== Pseudomonas putida 3-oxoacyl-(Acyl-carrier-protein) reductase (fabG) ==

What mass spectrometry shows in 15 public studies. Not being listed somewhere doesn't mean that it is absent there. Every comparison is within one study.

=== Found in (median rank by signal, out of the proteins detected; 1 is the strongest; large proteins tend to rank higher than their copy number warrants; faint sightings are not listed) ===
* cultured cells | no. 190 of 2000 (14 studies, middle half 180 to 220)

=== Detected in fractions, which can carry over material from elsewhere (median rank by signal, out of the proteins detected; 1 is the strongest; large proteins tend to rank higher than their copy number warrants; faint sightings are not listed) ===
* cultured cells, membranes | no. 180 of 2400 (1 study)

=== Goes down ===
* 30 mM NaF vs no NaF in PP_3125 deletion [Pseudomonas putida KT2440 cells in early exponential growth]: 1.5× (n=3)

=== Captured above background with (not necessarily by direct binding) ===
* PQQ2 probe vs native PQQ [Pseudomonas putida KT2440 cells labeled in situ and enriched on streptavidin]: 2.2× (n=4)